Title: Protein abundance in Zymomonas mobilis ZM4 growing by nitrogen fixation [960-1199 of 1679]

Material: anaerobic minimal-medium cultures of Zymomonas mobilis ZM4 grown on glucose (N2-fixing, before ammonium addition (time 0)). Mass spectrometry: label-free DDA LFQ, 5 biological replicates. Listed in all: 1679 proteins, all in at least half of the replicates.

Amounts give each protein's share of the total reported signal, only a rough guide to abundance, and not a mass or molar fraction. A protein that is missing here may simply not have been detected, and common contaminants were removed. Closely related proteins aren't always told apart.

Id	Protein name	Abundance (ppm)	Found in
ZMO0050	Transcriptional regulator, LysR family	81	5/5
ZMO0070	Glutaredoxin, GrxB family	81	5/5
ZMO1753	ferredoxin--NADP(+) reductase	81	5/5
rlmE	Ribosomal RNA large subunit methyltransferase E	81	5/5
ZMO0904	beta-galactosidase	81	5/5
rpoH	RNA polymerase sigma factor RpoH	81	5/5
nrdR	Transcriptional repressor NrdR	80	5/5
ZMO0578	Sodium:dicarboxylate symporter	79	5/5
ZMO1495	Corrinoid adenosyltransferase	79	5/5
ZMO0919	diguanylate cyclase	79	5/5
ZMO0780	RND efflux system, outer membrane lipoprotein, NodT family	79	5/5
ZMO1017	ABC transporter related protein	79	5/5
ZMO0306	Glycosyl transferase group 1	79	5/5
ZMO1688	Folate-binding protein YgfZ	79	5/5
ZMO0979	TonB-dependent receptor	78	5/5
ZMO1814		78	5/5
hemH	Ferrochelatase	78	5/5
ZMO1311		77	5/5
ZMO1403	Peptidase M23	77	5/5
ZMO1485	Deoxyguanosinetriphosphate triphosphohydrolase	77	5/5
ZMO1029	ABC transporter related protein	77	5/5
ZMO0283	Efflux pump membrane transporter	77	5/5
ZMO1750	Proteinase inhibitor I42 chagasin domain-containing protein	77	5/5
ZMO0037	PTS IIA-like nitrogen-regulatory protein PtsN	77	5/5
xseA	Exodeoxyribonuclease 7 large subunit	77	5/5
ZMO1171	beta-N-acetylhexosaminidase	77	5/5
ZMO1790	ABC transporter related protein	76	5/5
ZMO0746	SH3-like domain-containing protein	76	5/5
ZMO1005	Methyltransferase	75	5/5
ZMOp204		75	5/5
ZMO0685	CRISPR-associated protein, Csy4 family	75	5/5
ZMO0825	Peptidoglycan glycosyltransferase	75	5/5
rsmA	Ribosomal RNA small subunit methyltransferase A	74	5/5
ZMO1401	Exodeoxyribonuclease III Xth	74	5/5
nadK	NAD kinase	74	5/5
ZMO1958	Uncharacterized protein	73	5/5
ZMO0079	Response regulator receiver protein	73	5/5
ZMO0444	Lipolytic protein G-D-S-L family	73	5/5
ZMO1183	TPR repeat-containing protein	73	5/5
ZMO1320	Fmu (Sun) domain protein	73	5/5
ZMO0503	Glycosyl transferase family 2	73	5/5
ZMO0107	MobA-like NTP transferase domain-containing protein	72	5/5
ZMO1277		72	5/5
ZMO1084	Cyclic di-GMP-binding protein	72	5/5
glnD	Bifunctional uridylyltransferase/uridylyl-removing enzyme	72	5/5
ZMO0988	DUF465 domain-containing protein	71	5/5
ZMO1553		71	5/5
ZMOp340		70	5/5
ZMO1874	BolA family protein	70	5/5
ZMO1451	Purine nucleoside permease	70	5/5
ZMO1307	Fumarate hydratase class I	70	5/5
ZMO1006	dihydropteroate synthase	69	5/5
ZMO1748	Transcriptional regulator, ArsR family	69	5/5
ZMO1541	Ferrous iron transport protein B	69	5/5
ZMO1043	LemA family protein	68	5/5
ZMOp434		68	5/5
panB2	3-methyl-2-oxobutanoate hydroxymethyltransferase 2	68	5/5
ZMO1090		68	5/5
ZMO1325	Nucleotide-binding protein ZMO1325	68	5/5
ZMOp409		67	5/5
ZMO0083	Chemotaxis protein CheA	67	5/5
ZMO0057	Phage protein	67	5/5
ZMO0636	Flagellar assembly protein FliH	67	5/5
ZMO0907	Glucans biosynthesis glucosyltransferase H	67	5/5
ZMO0651	Flagellar hook-associated protein 2	66	5/5
ZMO1869	Ribonuclease I-like protein	66	5/5
ZMO0675	Transcriptional regulator, LysR family	66	5/5
ccmE	Cytochrome c-type biogenesis protein CcmE	66	5/5
hisI	Phosphoribosyl-AMP cyclohydrolase	65	5/5
ZMO0445	SGNH hydrolase-type esterase domain-containing protein	65	5/5
ZMO0888	Resolvase domain protein	65	5/5
coaD	Phosphopantetheine adenylyltransferase	65	5/5
ZMO1243	Uncharacterized protein ZMO1243	64	5/5
ZMO0479	Peptidoglycan-binding LysM	64	5/5
ZMO1149	Zinc metalloprotease	64	5/5
ZMO1056	Polynucleotide adenylyltransferase region	64	5/5
ZMOp104		63	5/5
ZMO1549	BolA family protein	63	5/5
sacA	Sucrose-6-phosphate hydrolase	63	5/5
ZMO0101	NAD-dependent epimerase/dehydratase	63	5/5
ZMO0612	Basal-body rod modification protein FlgD	63	5/5
hslV	ATP-dependent protease subunit HslV	63	5/5
ZMO1449	Mannitol dehydrogenase domain protein	62	5/5
ZMO1015	ABC-type transport auxiliary lipoprotein component domain-containing protein	62	5/5
ZMO1125	histidine kinase	62	5/5
ZMO0859	Cysteine desulfurase	62	5/5
ZMO1276	Uncharacterized protein	62	5/5
ZMO1969	Sel1 domain protein repeat-containing protein	62	5/5
ZMO0361	Transporter	62	5/5
ZMO0758	Isochorismatase hydrolase	61	5/5
ZMO0236	Iron-sulfur cluster carrier protein	61	5/5
ZMO1984	Aldo/keto reductase	61	5/5
ZMOp405		61	5/5
ZMO1179	Uncharacterized RNA methyltransferase ZMO1179	60	5/5
ZMO0962	N-acetylglucosamine-6-phosphate deacetylase	60	5/5
ZMO0346	Ammonium transporter	60	5/5
ZMO1723	Purine nucleoside phosphorylase	59	5/5
ZMO1041	NUDIX hydrolase	59	5/5
rimM	Ribosome maturation factor RimM	59	5/5
ZMO1918		59	5/5
ZMO0030	Glyoxalase/bleomycin resistance protein/dioxygenase	59	5/5
ZMO0922	Helix-turn-helix domain-containing protein	59	5/5
ZMO0798	RND efflux system, outer membrane lipoprotein, NodT family	58	5/5
tyrC	Cyclohexadienyl dehydrogenase	58	5/5
ZMO1872	DUF4230 domain-containing protein	58	5/5
ZMO0459	Lipoprotein releasing system, transmembrane protein, LolC/E family	58	5/5
ZMO0401	Diguanylate cyclase/phosphodiesterase	58	5/5
ZMO1875	Aldolase	58	5/5
ZMO1466	Alpha/beta hydrolase fold protein	57	5/5
ZMO0031	TonB-dependent receptor	57	5/5
ZMO0882	Methyl-accepting chemotaxis sensory transducer	56	5/5
ZMO0785	Putative pre-16S rRNA nuclease	56	5/5
ZMO1976	Secreted protein	56	5/5
ZMO0022	Cysteine-rich domain-containing protein	56	5/5
ZMO1497	Amino acid permease-associated region	55	5/5
ZMO0850	Sigma54 specific transcriptional regulator, Fis family	55	5/5
ZMO0864	Cytidine deaminase	54	5/5
ZMO2014	Uncharacterized protein	54	5/5
ZMO1455	Resolvase domain protein	54	5/5
ZMO1432	Fusaric acid resistance protein conserved region	54	5/5
ZMOp109		54	5/5
ZMO1127	tRNA-dihydrouridine synthase	53	5/5
ZMO0951	coproporphyrinogen oxidase	53	5/5
ZMO0011	RiboL-PSP-HEPN domain-containing protein	53	5/5
ZMO1917	8-amino-7-oxononanoate synthase	53	5/5
ZMO0197	Penicillin-binding protein 1A	53	5/5
ZMO1071	MiaB-like tRNA modifying enzyme	53	5/5
ZMO0609	Flagellar basal-body rod protein FlgG	52	5/5
ZMO1880	Uncharacterized protein	52	5/5
ZMO0351	DNA helicase	52	5/5
ZMO0711	ATPase involved in DNA replication initiation	52	5/5
ZMO1683	L-asparaginase, type II	52	5/5
dnaA	Chromosomal replication initiator protein DnaA	51	5/5
ZMO1922	Capsule polysaccharide biosynthesis protein	51	5/5
ZMO1018	Phospholipid/cholesterol/gamma-HCH transport system permease protein	51	5/5
ZMO0341	Short-chain dehydrogenase/reductase SDR	51	5/5
mutM	Formamidopyrimidine-DNA glycosylase	51	5/5
trmB	tRNA (guanine-N(7)-)-methyltransferase	51	5/5
ZMOp334		50	5/5
ZMO1788	Uncharacterized protein	50	5/5
ZMO0305	Stress responsive alpha-beta barrel domain protein	50	5/5
ZMO0026	Sel1 domain protein repeat-containing protein	50	5/5
ZMO0380	Portal protein	50	5/5
ZMO0276	OstA family protein	50	5/5
ZMO0606	Flagellar protein FlgJ N-terminal domain-containing protein	50	5/5
ZMO0352	CDP-glycerol:poly(Glycerophosphate) glycerophosphotransferase	50	5/5
ZMO1877	Glutamine cyclotransferase	49	5/5
ZMO1622		49	5/5
ZMO1840	Isochorismatase hydrolase	49	4/5
ZMO0507	Protein ZMO0507	49	5/5
ZMO0909	Glycosyl transferase group 1	48	5/5
ZMO1462	Thiamine pyrimidine synthase	48	5/5
ZMO1352	Inner membrane protein YbhL	48	5/5
ZMO0285	RND efflux system, outer membrane lipoprotein, NodT family	48	5/5
ZMO1007	Uncharacterized protein	48	5/5
ZMO0674	Cupin domain-containing protein	48	5/5
ZMO1121	Transcriptional regulator, MerR family	48	5/5
ZMO0495	Translocation and assembly module TamB C-terminal domain-containing protein	48	5/5
ZMO1806	Acetyltransferase	48	5/5
hisB	Imidazoleglycerol-phosphate dehydratase	48	5/5
ZMO0258	histidine kinase	47	5/5
ZMO1887	Isochorismatase hydrolase	47	5/5
ZMO0429	Iron-sulfur cluster assembly accessory protein	47	5/5
ZMO1207	Nitrilase/cyanide hydratase and apolipoprotein N-acyltransferase	47	5/5
ZMO0116	Transcriptional regulator, BadM/Rrf2 family	47	5/5
ZMO0039		47	5/5
ZMO1739	Signal transduction histidine kinase, LytS	47	5/5
grp	Glutamate uptake regulatory protein	47	5/5
lolD	Lipoprotein-releasing system ATP-binding protein LolD	46	5/5
ZMOp239		46	5/5
ZMO1554	Ribosomal RNA small subunit methyltransferase E	46	5/5
ZMO1986	TonB-dependent receptor plug	45	5/5
ZMO0219	Helicase domain protein	45	5/5
metXA	Homoserine O-acetyltransferase	45	5/5
ZMO0314	Cardiolipin synthase	45	5/5
ZMOp413		45	5/5
ZMO0013	dITP/XTP pyrophosphatase	44	5/5
ZMO1326	PTS system fructose subfamily IIA component	44	5/5
ZMO0124	ATPase-like protein	44	5/5
ZMO1728	Uncharacterized protein	44	5/5
ZMO1118	Glutathione S-transferase domain protein	43	5/5
miaA	tRNA dimethylallyltransferase	43	5/5
ZMO0873	Hopanoid-associated phosphorylase	43	5/5
ZMO1530	KpsF/GutQ family protein	43	5/5
ZMOp215		43	5/5
ZMO1433	DNA-directed DNA polymerase	43	5/5
atpB	ATP synthase subunit a	42	5/5
ZMO1402	Iron-sulfur cluster assembly accessory protein	42	5/5
ZMO1997	Protoporphyrinogen IX oxidase	42	5/5
ZMO1248	DUF3617 family protein	42	5/5
acpS	Holo-[acyl-carrier-protein] synthase	42	5/5
ZMO1080	Uncharacterized protein	42	5/5
tsaD	tRNA N6-adenosine threonylcarbamoyltransferase	42	5/5
truB	tRNA pseudouridine synthase B	42	5/5
ZMO0173	Cell division protein ZapA	42	5/5
ZMO0043	Nucleoside triphosphate pyrophosphatase	41	5/5
ftsQ	Cell division protein FtsQ	41	5/5
ZMO0659	HAD-superfamily subfamily IB hydrolase, TIGR01490	41	5/5
ZMO0877	Uncharacterized protein	41	5/5
ZMO0910	ABC transporter related protein	41	5/5
ZMO0868	Hopene-associated glycosyltransferase HpnB	41	5/5
ZMOp208		41	5/5
ZMO0548	histidine kinase	40	5/5
ZMO1057	GCN5-related N-acetyltransferase	40	5/5
shc	Squalene--hopene cyclase	40	5/5
ZMO1194	DNA protecting protein DprA	40	5/5
ZMO0706		40	5/5
ZMO1301	WavE lipopolysaccharide synthesis	40	5/5
ZMO0137	Sel1 domain protein repeat-containing protein	40	5/5
ZMO1903	Hydroxymethylbilane synthase	40	5/5
aat	Leucyl/phenylalanyl-tRNA--protein transferase	39	5/5
ZMO0020	LUD domain-containing protein	39	5/5
ZMO0759		39	5/5
ZMO1473	Uncharacterized protein	39	5/5
ZMO0571	Binding-protein-dependent transport systems inner membrane component	39	5/5
ZMO1634	Smr protein/MutS2	39	5/5
ZMOp202		39	5/5
ZMO1059	dihydroneopterin aldolase	38	5/5
ZMO1265	Metal-binding protein	38	5/5
ZMO0508	GCN5-related N-acetyltransferase	38	5/5
ZMO0984	Peptidase M23	38	5/5
ZMO0497		38	5/5
ZMO1129	Uncharacterized protein	38	5/5
ZMO1650	Beta-lactamase	38	5/5
ZMO0601	histidine kinase	38	5/5
ZMO1992	Carboxymethylenebutenolidase	38	5/5
ZMO1915		38	5/5
ZMO1766	Mg2 transporter protein CorA family protein	38	5/5
ZMO0121	Replication-associated recombination protein A	37	5/5
ZMO0509	Uncharacterized protein	37	5/5
ZMO0940	Transcriptional regulator, MarR family	37	5/5
ZMO0658	Peptidase M20	37	5/5
ZMO0224	Methionine biosynthesis protein MetW	37	5/5
ZMO1365	diguanylate cyclase	37	5/5
ZMO2006		37	5/5
ZMOp203		36	5/5
ZMO1216	histidine kinase	36	5/5
ZMO0777	Beta-lactamase domain protein	36	5/5
ruvA	Holliday junction branch migration complex subunit RuvA	36	5/5
ZMO1164	Phosphate regulon transcriptional regulatory protein PhoB	36	5/5